Heart metabolites in old C57BL/6 mice given NMN versus untreated old mice

Mice aged 26 months received nicotinamide mononucleotide (NMN), a precursor of NAD+, in their drinking water at 300 mg/kg/day for 8 weeks. Their hearts were compared with those of untreated mice of the same age. NMN feeds the NAD+ salvage pathway, and the nicotinamide released as NAD+ is consumed can be methylated to 1-methylnicotinamide for excretion.

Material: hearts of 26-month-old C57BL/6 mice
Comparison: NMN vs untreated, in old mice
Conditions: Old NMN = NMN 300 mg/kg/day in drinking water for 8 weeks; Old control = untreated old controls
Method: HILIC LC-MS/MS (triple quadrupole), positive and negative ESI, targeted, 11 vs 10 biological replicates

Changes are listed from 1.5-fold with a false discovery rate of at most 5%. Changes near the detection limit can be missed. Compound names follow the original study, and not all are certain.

Of 184 compounds tested, 1 was higher and none lower in “Old NMN” than in “Old control”.

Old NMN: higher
1-Methylnicotinamide; 2.2x, 11/11 agree

1-Methylnicotinamide is higher with NMN. This points to greater NAD+ turnover, with more nicotinamide being methylated for clearance.